Proteome changes in human hTERT-RPE-1 cells 6 hours after release from palbociclib arrest

Palbociclib inhibits CDK4 and CDK6, which keeps the retinoblastoma protein unphosphorylated and holds cells in G1. Non-transformed hTERT-RPE-1 cells were arrested with it for 24 hours and released into fresh medium. Cells collected 6 hours later, when most are in S phase, are compared here with cells collected at the moment of release.

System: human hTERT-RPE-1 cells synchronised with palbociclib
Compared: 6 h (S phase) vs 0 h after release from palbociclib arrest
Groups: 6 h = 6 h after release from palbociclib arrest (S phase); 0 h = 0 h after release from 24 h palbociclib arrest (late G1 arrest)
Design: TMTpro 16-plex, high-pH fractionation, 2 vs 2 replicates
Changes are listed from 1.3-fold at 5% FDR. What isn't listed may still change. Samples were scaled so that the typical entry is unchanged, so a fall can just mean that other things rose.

Of 7131 proteins compared, 126 were higher and 12 lower in “6 h” than in “0 h”.

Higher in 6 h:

| Gene | Description | Fold | Consistent replicates |
| --- | --- | --- | --- |
| FAM111B | Serine protease FAM111B | 4.7x | 2/2 |
| FBXO5 | F-box only protein 5 | 4x | 2/2 |
| PCLAF | PCNA-associated factor | 4x | 2/2 |
| DTL | Denticleless protein homolog | 3.4x | 2/2 |
| SLBP | Histone RNA hairpin-binding protein | 3.3x | 2/2 |
| CLSPN | Claspin | 2.9x | 2/2 |
| GMNN | Geminin | 2.8x | 2/2 |
| WDR76 | WD repeat-containing protein 76 | 2.8x | 2/2 |
| RRM2 | Ribonucleoside-diphosphate reductase subunit M2 | 2.7x | 2/2 |
| TPX2 | Targeting protein for Xklp2 | 2.3x | 2/2 |
| CDC20 | Cell division cycle protein 20 homolog | 2.3x | 2/2 |
| CKAP2L | Cytoskeleton-associated protein 2-like | 2.3x | 2/2 |
| ANLN | Anillin | 2.3x | 2/2 |
| KIFC1 | Kinesin-like protein KIFC1 | 2.2x | 2/2 |
| ORC6 | Origin recognition complex subunit 6 | 2.2x | 2/2 |
| CDCA8 | Borealin | 2.1x | 2/2 |
| MKI67 | Proliferation marker protein Ki-67 | 2.1x | 2/2 |
| ATAD2 | ATPase family AAA domain-containing protein 2 | 2.1x | 2/2 |
| CCNB1 | G2/mitotic-specific cyclin-B1 | 2x | 2/2 |
| GTSE1 | G2 and S phase-expressed protein 1 | 2x | 2/2 |
| SGO2 | Shugoshin 2 | 2x | 2/2 |
| TK1 | Thymidine kinase, cytosolic | 2x | 2/2 |
| MASTL | Serine/threonine-protein kinase greatwall | 2x | 2/2 |
| NUSAP1 | Nucleolar and spindle-associated protein 1 | 2x | 2/2 |
| CDC6 | Cell division control protein 6 homolog | 2x | 2/2 |
| UHRF1 | E3 ubiquitin-protein ligase UHRF1 | 2x | 2/2 |
| UBE2C | Ubiquitin-conjugating enzyme E2 C | 2x | 2/2 |
| KIF11 | Kinesin-like protein KIF11 | 2x | 2/2 |
| CENPU | Centromere protein U | 2x | 2/2 |
| TACC3 | Transforming acidic coiled-coil-containing protein 3 | 2x | 2/2 |
| PRC1 | Protein regulator of cytokinesis 1 | 2x | 2/2 |
| AURKA | Aurora kinase A | 2x | 2/2 |
| HJURP | Holliday junction recognition protein | 2x | 2/2 |
| CENPQ | Centromere protein Q | 2x | 2/2 |
| CCNB2 | G2/mitotic-specific cyclin-B2 | 1.9x | 2/2 |
| CCNA2 | Cyclin-A2 | 1.9x | 2/2 |
| TOP2A | DNA topoisomerase 2-alpha | 1.9x | 2/2 |
| AURKB | Aurora kinase B | 1.9x | 2/2 |
| CKAP2 | Cytoskeleton-associated protein 2 | 1.9x | 2/2 |
| ZWINT | Outer kinetochore KNL1 complex subunit ZWINT | 1.9x | 2/2 |
| BIRC5 | Baculoviral IAP repeat-containing protein 5 | 1.9x | 2/2 |
| UBE2T | Ubiquitin-conjugating enzyme E2 T | 1.9x | 2/2 |
| HELLS | Lymphoid-specific helicase | 1.8x | 2/2 |
| STIL | SCL-interrupting locus protein | 1.8x | 2/2 |
| KIF18B | Kinesin-like protein KIF18B | 1.8x | 2/2 |
| KIF20B | Kinesin-like protein KIF20B | 1.8x | 2/2 |
| CENPE | Centromere-associated protein E | 1.8x | 2/2 |
| PRR11 | Proline-rich protein 11 | 1.8x | 2/2 |
| KIF2C | Kinesin-like protein KIF2C | 1.8x | 2/2 |
| PLK1 | Serine/threonine-protein kinase PLK1 | 1.8x | 2/2 |
| SHCBP1 | SHC SH2 domain-binding protein 1 | 1.8x | 2/2 |
| CDCA5 | Sororin | 1.8x | 2/2 |
| CHAF1B | Chromatin assembly factor 1 subunit B | 1.8x | 2/2 |
| CENPF | Centromere protein F | 1.8x | 2/2 |
| HMMR | Hyaluronan mediated motility receptor | 1.8x | 2/2 |
| CDCA2 | Cell division cycle-associated protein 2 | 1.7x | 2/2 |
| CCND3 | G1/S-specific cyclin-D3 | 1.7x | 2/2 |
| SDC4 | Syndecan-4 | 1.7x | 2/2 |
| RACGAP1 | Rac GTPase-activating protein 1 | 1.7x | 2/2 |
| WEE1 | Wee1-like protein kinase | 1.7x | 2/2 |
| BLM | RecQ-like DNA helicase BLM | 1.7x | 2/2 |
| BUB1 | Mitotic checkpoint serine/threonine-protein kinase BUB1 | 1.7x | 2/2 |
| KIF23 | Kinesin-like protein KIF23 | 1.7x | 2/2 |
| KIF22 | Kinesin-like protein KIF22 | 1.7x | 2/2 |
| BRIP1 | Fanconi anemia group J protein | 1.7x | 2/2 |
| UBE2S | Ubiquitin-conjugating enzyme E2 S | 1.7x | 2/2 |
| MAFF | Transcription factor MafF | 1.7x | 2/2 |
| UNG | Uracil-DNA glycosylase | 1.6x | 2/2 |
| ECT2 | Protein ECT2 | 1.6x | 2/2 |
| ARHGAP11A | Rho GTPase-activating protein 11A | 1.6x | 2/2 |
| RAD54B | DNA repair and recombination protein RAD54B | 1.6x | 2/2 |
| PKMYT1 | Membrane-associated tyrosine- and threonine-specific cdc2-inhibitory kinase | 1.6x | 2/2 |
| SKA3 | Spindle and kinetochore-associated protein 3 | 1.6x | 2/2 |
| VEGFC | Vascular endothelial growth factor C | 1.6x | 2/2 |
| FST | Follistatin | 1.6x | 2/2 |
| USP37 | Ubiquitin carboxyl-terminal hydrolase 37 | 1.6x | 2/2 |
| PIMREG | Protein PIMREG | 1.6x | 2/2 |
| MELK | Maternal embryonic leucine zipper kinase | 1.6x | 2/2 |
| FIRRM | FIGNL1-interacting regulator of recombination and mitosis | 1.6x | 2/2 |
| BUB1B | Mitotic checkpoint serine/threonine-protein kinase BUB1 beta | 1.6x | 2/2 |
| TTK | Dual specificity protein kinase TTK | 1.6x | 2/2 |
| ETS1 | Protein C-ets-1 | 1.5x | 2/2 |
| FAM83D | Protein FAM83D | 1.5x | 2/2 |
| CHAF1A | Chromatin assembly factor 1 subunit A | 1.5x | 2/2 |
| BRCA1 | Breast cancer type 1 susceptibility protein | 1.5x | 2/2 |
| MND1 | Meiotic nuclear division protein 1 homolog | 1.5x | 2/2 |
| SKP2 | S-phase kinase-associated protein 2 | 1.5x | 2/2 |
| OBI1 | ORC ubiquitin ligase 1 | 1.5x | 2/2 |
| CHEK1 | Serine/threonine-protein kinase Chk1 | 1.5x | 2/2 |
| STC1 | Stanniocalcin-1 | 1.5x | 2/2 |
| RMI1 | RecQ-mediated genome instability protein 1 | 1.5x | 2/2 |
| RASSF1 | Ras association domain-containing protein 1 | 1.5x | 2/2 |
| NPAT | Protein NPAT | 1.5x | 2/2 |
| RAD18 | E3 ubiquitin-protein ligase RAD18 | 1.5x | 2/2 |
| NAB2 | NGFI-A-binding protein 2 | 1.4x | 2/2 |
| INCENP | Inner centromere protein | 1.4x | 2/2 |
| SMTN | Smoothelin | 1.4x | 2/2 |
| DDX11L8 | Putative ATP-dependent DNA helicase DDX11-like protein 8 | 1.4x | 2/2 |
| HASPIN | Serine/threonine-protein kinase haspin | 1.4x | 2/2 |
| ASF1B | Histone chaperone ASF1B | 1.4x | 2/2 |
| CDC25B | M-phase inducer phosphatase 2 | 1.4x | 2/2 |
| GPC1 | Glypican-1 | 1.4x | 2/2 |
| POLE | DNA polymerase epsilon catalytic subunit A | 1.4x | 2/2 |
| RFWD3 | E3 ubiquitin-protein ligase RFWD3 | 1.4x | 2/2 |
| DNA2 | DNA replication ATP-dependent helicase/nuclease DNA2 | 1.4x | 2/2 |
| KIF18A | Kinesin-like protein KIF18A | 1.4x | 2/2 |
| CPAP | Centrosomal P4.1-associated protein | 1.4x | 2/2 |
| CASP2 | Caspase-2 | 1.4x | 2/2 |
| JUNB | Transcription factor JunB | 1.4x | 2/2 |
| SASS6 | Spindle assembly abnormal protein 6 homolog | 1.4x | 2/2 |
| RBL1 | Retinoblastoma-like protein 1 | 1.4x | 2/2 |
| TYMS | Thymidylate synthase | 1.4x | 2/2 |
| BARD1 | BRCA1-associated RING domain protein 1 | 1.4x | 2/2 |
| CUEDC2 | CUE domain-containing protein 2 | 1.4x | 2/2 |
| TFPI | Tissue factor pathway inhibitor | 1.4x | 2/2 |
| MIS18BP1 | Mis18-binding protein 1 | 1.3x | 2/2 |
| FOSL1 | Fos-related antigen 1 | 1.3x | 2/2 |
| ORC1 | Origin recognition complex subunit 1 | 1.3x | 2/2 |
| DHFR | Dihydrofolate reductase | 1.3x | 2/2 |
| ASPM | Abnormal spindle-like microcephaly-associated protein | 1.3x | 2/2 |
| RIF1 | Telomere-associated protein RIF1 | 1.3x | 2/2 |
| NEDD9 | Enhancer of filamentation 1 | 1.3x | 2/2 |
| CDCA7L | Cell division cycle-associated 7-like protein | 1.3x | 2/2 |
| ERRFI1 | ERBB receptor feedback inhibitor 1 | 1.3x | 2/2 |
| ADAMTS1 | A disintegrin and metalloproteinase with thrombospondin motifs 1 | 1.3x | 2/2 |
| TIMELESS | Protein timeless homolog | 1.3x | 2/2 |

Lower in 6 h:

| Gene | Name | Fold | Consistent replicates |
| --- | --- | --- | --- |
| POLD4 | DNA polymerase delta subunit 4 | 2.9x | 2/2 |
| PDCD4 | Programmed cell death protein 4 | 1.6x | 2/2 |
| H1-3 | Histone H1.3 | 1.4x | 2/2 |
| CDKN1A | Cyclin-dependent kinase inhibitor 1 | 1.4x | 2/2 |
| IRS1 | Insulin receptor substrate 1 | 1.4x | 2/2 |
| CDKN1B | Cyclin-dependent kinase inhibitor 1B | 1.4x | 2/2 |
| SOS2 | Son of sevenless homolog 2 | 1.4x | 2/2 |
| PDGFRB | Platelet-derived growth factor receptor beta | 1.4x | 2/2 |
| NUCKS1 | Nuclear ubiquitous casein and cyclin-dependent kinase substrate 1 | 1.4x | 2/2 |
| DAP | Death-associated protein 1 | 1.4x | 2/2 |
| FTL | Ferritin light chain | 1.3x | 2/2 |
| CCND1 | G1/S-specific cyclin-D1 | 1.3x | 2/2 |

Proteins needed for DNA replication and its control rise. Examples are DTL, geminin, CDC6, ORC6, thymidine kinase 1, RRM2, claspin and the histone mRNA-binding protein SLBP. The CDK inhibitors p21 and p27 and cyclin D1 fall, and the DNA polymerase delta subunit POLD4 drops most, in line with its known destruction during S phase.